## Protein composition of human salivary gland stones (sialoliths)

Sialoliths are mineralised deposits that form in the ducts of the salivary glands. They block saliva flow and are removed surgically. These stones were taken from patients with sialolithiasis and sorted by spectroscopy into calcified, lipid and mixed types. Each was then powdered, and its proteins were extracted with hot SDS buffer and quantified against a human protein library, so bacterial proteins in the stones are not counted here.

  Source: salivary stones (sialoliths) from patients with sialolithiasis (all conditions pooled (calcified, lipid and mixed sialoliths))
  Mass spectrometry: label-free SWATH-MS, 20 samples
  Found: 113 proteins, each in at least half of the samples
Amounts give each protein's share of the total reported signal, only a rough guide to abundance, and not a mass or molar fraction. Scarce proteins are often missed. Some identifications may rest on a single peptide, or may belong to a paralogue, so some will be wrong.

LYZ: 21%; STATH: 11%; CTSG: 8.1%; MPO: 7.2%; LTF: 5.9%; S100A9: 4%; ALB: 3.6%; SMR3B: 2.7%; ELANE: 2.4%; HBB: 2.3%; AZU1: 2%; PRR27: 1.9%; SERPINB1: 1.5%; ZG16B: 1.2%; HBA1: 1.2%; LCN2: 1.1%; BPI: 0.92%; AMY1A: 0.73%; FDCSP: 0.7%; Immunoglobulin gamma-1 heavy chain (P0DOX5): 0.66%; PRTN3: 0.66%; S100A8: 0.62%; SERPINA1: 0.58%; IGHA1: 0.56%; IGLC2: 0.56%, detected in 19 of 20; EPX: 0.51%; CA6: 0.5%; CST1: 0.42%; MGP: 0.41%; H4C1: 0.41%.
PIP: 0.4%; DMBT1: 0.4%; KRT5: 0.39%; CST4: 0.36%; KRT13: 0.35%; SERPINB10: 0.33%; SLPI: 0.33%; RNASE3: 0.32%; Immunoglobulin alpha-2 heavy chain (P0DOX2): 0.32%; C3: 0.31%; CRISP3: 0.3%; TF: 0.29%; CAMP: 0.29%; FGB: 0.25%; S100P: 0.24%; JCHAIN: 0.23%; PIGR: 0.23%; PKM: 0.23%; LPO: 0.22%; IGLL5: 0.22%; GCA: 0.22%; ANXA1: 0.21%; KRT19: 0.2%; ITGB2: 0.2%; HBD: 0.2%; A2M: 0.2%; BPIFA2: 0.2%; ENO1: 0.17%; RNASE2: 0.17%; KRT9: 0.16%.
HP: 0.16%; ANXA2: 0.16%; CAT: 0.15%; PRDX2: 0.15%; COL1A2: 0.13%; VTN: 0.13%; MMP8: 0.13%; FGA: 0.13%; TKT: 0.13%; KRT16: 0.13%; ORM1: 0.12%; H3C1: 0.12%; FGG: 0.12%; MYH9: 0.12%; APOA1: 0.12%; SMR3A: 0.11%; LEG1: 0.11%; HSPB1: 0.11%; HTN1: 0.11%; PGLYRP1: 0.11%; PRDX1: 0.11%; KRT4: 0.1%; CA1: 0.1%; KRT6A: 0.1%; ATP5F1A: 0.099%; CFL1: 0.096%; RETN: 0.095%; BPIFB1: 0.093%; Immunoglobulin mu heavy chain (P0DOX6): 0.092%; ANXA5: 0.091%.
PLG: 0.088%; AZGP1: 0.087%; PFN1: 0.074%; TPI1: 0.073%; C4A: 0.071%; GSTP1: 0.068%; ARHGDIB: 0.066%; CTSD: 0.064%; GAPDH: 0.064%; MUC7: 0.064%; ANXA3: 0.062%; ITIH1: 0.062%; EEF1A1P5: 0.059%; S100A12: 0.058%; C9: 0.057%; SERPINC1: 0.055%; H2AJ: 0.055%; SERPINA3: 0.055%; VIM: 0.054%; LDHA: 0.044%; STOM: 0.042%; APCS: 0.039%; TTR: 0.037%.

Two sources dominate the list. One is salivary secretions: lysozyme, statherin, lactotransferrin, submaxillary gland androgen-regulated protein 3B, proline-rich protein 27 and ZG16B. The other is neutrophil granule enzymes such as cathepsin G, myeloperoxidase, neutrophil elastase, azurocidin, myeloblastin and BPI, which fits inflammation and possible neutrophil extracellular traps trapped in the deposit. Hemoglobin and albumin point to some blood in the material, and the levels are pooled across stones of different mineral and lipid types. Each value is a protein's share of the total protein signal, not an absolute amount.